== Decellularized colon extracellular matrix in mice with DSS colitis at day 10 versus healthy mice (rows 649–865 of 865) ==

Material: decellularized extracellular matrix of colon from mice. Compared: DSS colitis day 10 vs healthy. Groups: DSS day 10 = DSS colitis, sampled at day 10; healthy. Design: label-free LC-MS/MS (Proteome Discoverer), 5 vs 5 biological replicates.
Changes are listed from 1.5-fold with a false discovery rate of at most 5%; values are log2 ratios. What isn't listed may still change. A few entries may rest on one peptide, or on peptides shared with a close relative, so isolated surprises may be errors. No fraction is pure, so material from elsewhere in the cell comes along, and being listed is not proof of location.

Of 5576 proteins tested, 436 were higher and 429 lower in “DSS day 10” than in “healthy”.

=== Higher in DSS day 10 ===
symbol,accession,log2 ratio,consistent replicates,q
Tcf7,Q00417,+0.9,5/5,0.05
Hat1,Q8BY71,+0.9,5/5,0.03
Sugp2,Q8CH09,+0.9,4/4,0.05
Whamm,Q571B6,+0.9,5/5,0.04
Hycc1,Q6P9N1,+0.9,5/5,0.02
Rfc3,Q8R323,+0.9,5/5,0.007
Vtn,P29788,+0.9,5/5,0.02
Unk,Q8BL48,+0.9,5/5,0.04
Fn1,P11276,+0.9,5/5,0.008
Rrm1,P07742,+0.9,5/5,0.05
Wdr26,Q8C6G8,+0.9,5/5,0.004
Ksr1,Q61097,+0.9,5/5,0.01
Tcf25,Q8R3L2,+0.9,5/5,0.01
Coro1b,Q9WUM3,+0.9,5/5,0.04
Atxn2l,Q7TQH0,+0.8,5/5,0.007
Acvr1b,Q61271,+0.8,5/5,0.02
Klhl25,Q8R2P1,+0.8,5/5,0.04
Tpm3,P21107,+0.8,5/5,0.01
Ncapg2,Q6DFV1,+0.8,5/5,0.01
Pdzrn3,Q69ZS0,+0.8,5/5,0.03
Stat2,Q9WVL2,+0.8,5/5,0.01
Itih2,Q61703,+0.8,5/5,0.05
Znf24,Q91VN1,+0.8,5/5,0.01
Khdrbs1,Q60749,+0.8,5/5,0.02
Pde3b,Q61409,+0.8,5/5,0.01
Atp6v1a,P50516,+0.8,5/5,0.03
Ltbp3,Q61810,+0.8,5/5,0.04
Usp40,Q8BWR4,+0.8,5/5,0.03
Sec23b,Q9D662,+0.8,5/5,0.04
Lipe,P54310,+0.8,5/5,0.04
Psmb8,P28063,+0.8,5/5,0.03
Tbk1,Q9WUN2,+0.8,5/5,0.007
Trim21,Q62191,+0.8,5/5,0.02
Abraxas2,Q3TCJ1,+0.8,5/5,0.02
Trps1,Q925H1,+0.8,5/5,0.04
Tpm4,Q6IRU2,+0.8,5/5,0.02
Rnf216,P58283,+0.8,5/5,0.05
Zfp36l2,P23949,+0.8,5/5,0.02
Rac2,Q05144,+0.8,5/5,0.02
Plekhm1,Q7TSI1,+0.8,5/5,0.05
Gmip,Q6PGG2,+0.8,5/5,0.006
Rfc1,P35601,+0.8,5/5,0.005
Zap70,P43404,+0.8,5/5,0.01
Slfn9,B1ARD6,+0.8,5/5,0.03
Ifih1,Q8R5F7,+0.8,5/5,0.01
Ror2,Q9Z138,+0.8,5/5,0.02
Naip2,Q9QUK4,+0.8,5/5,0.03
Znrf1,Q91V17,+0.8,5/5,0.02
Tle3,Q08122,+0.8,5/5,0.03
Ssh2,Q5SW75,+0.8,5/5,0.04
Sla,Q60898,+0.8,5/5,0.02
Hmcn1,D3YXG0,+0.8,5/5,0.02
Prpf19,Q99KP6,+0.8,5/5,0.01
Tkt,P40142,+0.8,5/5,0.004
Grb10,Q60760,+0.8,5/5,0.04
Coq8b,Q566J8,+0.8,5/5,0.007
Celf2,Q9Z0H4,+0.8,5/5,0.02
H2-D1,P01899,+0.8,5/5,0.02
Cyth4,Q80YW0,+0.8,5/5,0.03
Rhbdf2,Q80WQ6,+0.8,5/5,0.01
Arl14ep,Q8BIX3,+0.8,5/5,0.04
Bst2,Q8R2Q8,+0.8,5/5,0.05
Gpatch1,Q9DBM1,+0.7,5/5,0.04
Abr,Q5SSL4,+0.7,5/5,0.02
Ifi204,P0DOV2,+0.7,5/5,0.01
Sgcd,P82347,+0.7,5/5,0.02
Snip1,Q8BIZ6,+0.7,5/5,0.02
Mbd2,Q9Z2E1,+0.7,5/5,0.05
Cotl1,Q9CQI6,+0.7,5/5,0.05
Wdr81,Q5ND34,+0.7,5/5,0.02
Sp100,O35892,+0.7,5/5,0.04
Abca4,O35600,+0.7,5/5,0.02
Rab29,Q91YQ1,+0.7,5/5,0.02
Prdx2,Q61171,+0.7,5/5,0.05
Psmb6,Q60692,+0.7,5/5,0.01
Zwint,Q9CQU5,+0.7,5/5,0.03
Septin1,P42209,+0.7,5/5,0.03
Pnkd,Q69ZP3,+0.7,5/5,0.02
Birc2,Q62210,+0.7,5/5,0.03
Iqca1l,A6H690,+0.7,5/5,0.03
Coro1a,O89053,+0.7,5/5,0.04
Cul7,Q8VE73,+0.7,5/5,0.04
Rfc5,Q9D0F6,+0.7,5/5,0.01
Son,Q9QX47,+0.7,5/5,0.01
Dnajc2,P54103,+0.7,5/5,0.03
Tagln2,Q9WVA4,+0.7,5/5,0.05
Rbbp7,Q60973,+0.7,5/5,0.04
Parp14,Q2EMV9,+0.7,5/5,0.009
Nab2,Q61127,+0.7,5/5,0.02
Cyth3,O08967,+0.7,5/5,0.05
Dpysl3,Q62188,+0.7,5/5,0.03
Bicc1,Q99MQ1,+0.7,5/5,0.03
Arhgef2,Q60875,+0.7,5/5,0.02
Ptpn2,Q06180,+0.7,5/5,0.03
Ctps1,P70698,+0.7,5/5,0.03
Ogfr,Q99PG2,+0.7,5/5,0.02
Tomm34,Q9CYG7,+0.6,5/5,0.03
Hnrnph2,P70333,+0.6,5/5,0.03
Champ1,Q8K327,+0.6,5/5,0.02
Rabif,Q91X96,+0.6,5/5,0.02
Babam2,Q8K3W0,+0.6,5/5,0.03
Dpysl2,O08553,+0.6,5/5,0.04
Arpc1b,Q9WV32,+0.6,5/5,0.04
Myo9b,Q9QY06,+0.6,5/5,0.006
Dnaja1,P63037,+0.6,5/5,0.01
Stk26,Q99JT2,+0.6,5/5,0.03
Abcf2,Q99LE6,+0.6,5/5,0.006
Hnrnph1,O35737,+0.6,5/5,0.01
Rab24,P35290,+0.6,5/5,0.05
Anapc1,P53995,+0.6,5/5,0.02
Plekho2,Q8K124,+0.6,5/5,0.04
Cad,B2RQC6,+0.6,5/5,0.02
Rpl19,P84099,+0.6,5/5,0.05

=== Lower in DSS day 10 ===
gene,protein id,log2 ratio,consistent replicates,q
Kif22,Q3V300,-0.9,5/5,0.05
Prph,P15331,-0.9,5/5,0.03
Gnao1,P18872,-0.9,5/5,0.006
Hsd17b10,O08756,-0.9,5/5,0.04
Ddx55,Q6ZPL9,-0.9,5/5,0.02
Sass6,Q80UK7,-0.9,5/5,0.03
Ston1,Q8CDJ8,-0.9,5/5,0.02
Mylk,Q6PDN3,-0.9,5/5,0.01
Git1,Q68FF6,-0.9,5/5,0.004
Tmem201,A2A8U2,-0.9,5/5,0.01
Mfap4,Q9D1H9,-0.9,5/5,0.03
Col28a1,Q2UY11,-0.9,5/5,0.02
Cavin3,Q91VJ2,-0.9,5/5,0.009
Nkap,Q9D0F4,-0.9,5/5,0.02
Uba5,Q8VE47,-0.9,5/5,0.03
Idh3a,Q9D6R2,-0.9,5/5,0.05
Eml1,Q05BC3,-0.9,5/5,0.04
Zbtb4,Q5F293,-0.9,5/5,0.03
Prelp,Q9JK53,-0.9,5/5,0.02
Hspa1a,Q61696,-0.9,5/5,0.02
Uqcrc2,Q9DB77,-0.9,5/5,0.008
Gfpt1,P47856,-0.9,5/5,0.02
Fmo5,P97872,-0.9,5/5,0.04
Rab2b,P59279,-0.9,5/5,0.05
Prkg1,P0C605,-0.9,5/5,0.01
Txnip,Q8BG60,-0.9,5/5,0.02
Smc3,Q9CW03,-0.9,5/5,0.001
Svil,Q8K4L3,-0.9,5/5,0.006
Mapkbp1,Q6NS57,-0.9,5/5,0.02
Plvap,Q91VC4,-0.9,5/5,0.004
Akr1b8,P45377,-0.9,5/5,0.007
Adcy6,Q01341,-0.9,5/5,0.04
Rpl5,P47962,-0.8,5/5,0.02
Kank2,Q8BX02,-0.8,5/5,0.004
Pdcd6,P12815,-0.8,5/5,0.02
Kif13a,Q9EQW7,-0.8,5/5,0.03
Slc27a1,Q60714,-0.8,5/5,0.04
Cherp,Q8CGZ0,-0.8,5/5,0.006
Zc3h14,Q8BJ05,-0.8,5/5,0.02
Rab2a,P53994,-0.8,5/5,0.02
Farp2,Q91VS8,-0.8,5/5,0.04
Utp20,Q5XG71,-0.8,5/5,0.01
Vip,P32648,-0.8,5/5,0.02
Top2a,Q01320,-0.8,5/5,0.04
Gja1,P23242,-0.8,5/5,0.03
Svep1,A2AVA0,-0.8,5/5,0.03
Ehd1,Q9WVK4,-0.8,5/5,0.02
Lmnb2,P21619,-0.8,5/5,0.03
Tubal3,Q3UX10,-0.8,5/5,0.04
Pds5a,Q6A026,-0.8,5/5,0.04
Sntb2,Q61235,-0.8,5/5,0.01
Eef2k,O08796,-0.8,5/5,0.02
Map4,P27546,-0.8,5/5,0.03
Gpx4,O70325,-0.8,5/5,0.02
Sbf2,E9PXF8,-0.8,5/5,0.02
Nup214,Q80U93,-0.8,5/5,0.01
Ncf1,Q09014,-0.8,5/5,0.02
Rapgef2,Q8CHG7,-0.8,5/5,0.02
Arl2,Q9D0J4,-0.7,5/5,0.02
Mettl26,Q9DCS2,-0.7,5/5,0.04
Mocs3,A2BDX3,-0.7,5/5,0.02
Capn1,O35350,-0.7,5/5,0.03
Mybbp1a,Q7TPV4,-0.7,5/5,0.008
Rem1,O35929,-0.7,5/5,0.02
Vdac1,Q60932,-0.7,5/5,0.04
Adamtsl4,Q80T21,-0.7,5/5,0.03
Syne1,Q6ZWR6,-0.7,5/5,0.02
Rad50,P70388,-0.7,5/5,0.02
Golga5,Q9QYE6,-0.7,5/5,0.03
Atp2a2,O55143,-0.7,5/5,0.02
Rras2,P62071,-0.7,5/5,0.01
Aldh4a1,Q8CHT0,-0.7,5/5,0.02
Rab3d,P35276,-0.7,5/5,0.007
Sun1,Q9D666,-0.7,5/5,0.04
Krt20,Q9D312,-0.7,5/5,0.02
Idh1,O88844,-0.7,5/5,0.04
Adam10,O35598,-0.7,5/5,0.05
Sptbn1,Q62261,-0.7,5/5,0.003
Hmcn2,A2AJ76,-0.7,5/5,0.02
Numb,Q9QZS3,-0.7,5/5,0.04
Lims1,Q99JW4,-0.7,5/5,0.05
Cep135,Q6P5D4,-0.7,5/5,0.01
Comt,O88587,-0.7,5/5,0.01
Gna11,P21278,-0.6,5/5,0.04
Cyb5r3,Q9DCN2,-0.6,5/5,0.04
Gulp1,Q8K2A1,-0.6,5/5,0.05
Tln2,Q71LX4,-0.6,5/5,0.02
Clasp2,Q8BRT1,-0.6,5/5,0.04
Plaat3,Q8R3U1,-0.6,5/5,0.05
Agap3,Q8VHH5,-0.6,5/5,0.03
Stom,P54116,-0.6,5/5,0.04
Ptbp1,P17225,-0.6,5/5,0.01
Nfrkb,Q6PIJ4,-0.6,5/5,0.04
Arhgef15,Q5FWH6,-0.6,5/5,0.05
Acta2,P62737,-0.6,5/5,0.01
Nid1,P10493,-0.6,5/5,0.04
Arhgap10,Q6Y5D8,-0.6,5/5,0.03
Rab23,P35288,-0.6,5/5,0.03
Tjp2,Q9Z0U1,-0.6,5/5,0.04
Gnas,P63094,-0.6,5/5,0.01
Sptlc2,P97363,-0.6,5/5,0.02
Itpr1,P11881,-0.6,5/5,0.02
Atp5f1a,Q03265,-0.6,5/5,0.03
Flnc,Q8VHX6,-0.6,5/5,0.02